## Homeobox protein HMX3 (HMX3), Homo sapiens

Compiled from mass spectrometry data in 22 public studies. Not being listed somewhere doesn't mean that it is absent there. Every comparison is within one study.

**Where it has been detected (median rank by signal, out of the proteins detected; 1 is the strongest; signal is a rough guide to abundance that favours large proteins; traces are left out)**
- ACH-3P cells | no. 680 of 2600 (1 study)
- THP-1 cells (Homo sapiens with Mycobacterium marinum) | no. 780 of 3100 (1 study)
- monocyte-derived mature dendritic cells | no. 1600 of 3900 (1 study)
- mature monocyte-derived dendritic cells | no. 1600 of 3800 (1 study)
- monocyte-derived mature dendritic cells (Homo sapiens with Human alphaherpesvirus 1) | no. 1800 of 3900 (1 study)
- mature monocyte-derived dendritic cells (Homo sapiens with human herpesvirus 1) | no. 1800 of 3800 (1 study)
- mature monocyte-derived dendritic cells (Homo sapiens with human herpesvirus 2) | no. 2000 of 3800 (1 study)
- monocyte-derived mature dendritic cells (Homo sapiens with Human alphaherpesvirus 2) | no. 2000 of 3900 (1 study)
- AML cells | no. 3200 of 5700 (1 study)
- melanoma | no. 3900 of 7300 (1 study)
- MV4-11 cells | no. 4300 of 8400 (2 studies, 2600 to 6000)
- SEM cells | no. 4400 of 8100 (1 study)
- K562 cells | no. 4400 of 7500 (1 study)
- DKFZ-BT40 cells | no. 3900 of 5600 (1 study)
- HAP1 cells | no. 4900 of 7900 (2 studies, 4300 to 5500)
- D283 Med cells | no. 5700 of 9600 (1 study)

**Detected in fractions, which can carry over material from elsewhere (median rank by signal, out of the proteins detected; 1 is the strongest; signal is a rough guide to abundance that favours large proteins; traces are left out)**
- HCT116 cells, cytoplasm | no. 810 of 3200 (1 study)
- HCT116 cells, membranes | no. 1100 of 3800 (1 study)

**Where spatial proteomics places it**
- large ribosomal subunit (UniProt gives nucleus) | iPSC-CMs

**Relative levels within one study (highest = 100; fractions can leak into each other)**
- COG-LL-356h cells 100, SEM cells 99, HAL-01 cells 86, CCRF-HSB-2 cells 86, down to NALL-1 cells 17

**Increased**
- differentiated vs undifferentiated, wild type — human SH-SY5Y neuroblastoma cells — quantified only in Diff WT (n=3)

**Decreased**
- PRLX-93936 (500 nM, 10 h) vs DMSO — human PANC-1 pancreatic cancer cells — 2.1x (n=3)
- DON plus prostratin vs untreated — human U937 promonocytic cells — 1.5x (n=3)

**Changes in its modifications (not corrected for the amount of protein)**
- S153 phosphorylation (A6NHT5): activation for 18 h vs unstimulated — human Jurkat T cells — 1.6x higher (n=3)
- S153 phosphorylation (A6NHT5): 4 days vs 0 min of differentiation — human pluripotent stem cells differentiating into cerebral organoids — 2.7x lower (n=4)
- S153 phosphorylation (A6NHT5): 8 days vs 0 min of differentiation — human pluripotent stem cells differentiating into cerebral organoids — 2.9x lower (n=4)
- S180 phosphorylation (A6NHT5): activation for 18 h vs unstimulated — human Jurkat T cells — 1.6x higher (n=3)
- S180 phosphorylation (A6NHT5): 1 day vs 0 min of differentiation — human pluripotent stem cells differentiating into cerebral organoids — 2x lower (n=4)
- S180 phosphorylation (A6NHT5): 4 days vs 0 min of differentiation — human pluripotent stem cells differentiating into cerebral organoids — 4.9x lower (n=4)
- S180 phosphorylation (A6NHT5): 8 days vs 0 min of differentiation — human pluripotent stem cells differentiating into cerebral organoids — 5.8x lower (n=4)
- S218 phosphorylation (A6NHT5): vvDD-IL2 vaccinia virus infection vs mock — human PANC-1 pancreatic carcinoma cells — 1.7x lower (n=4)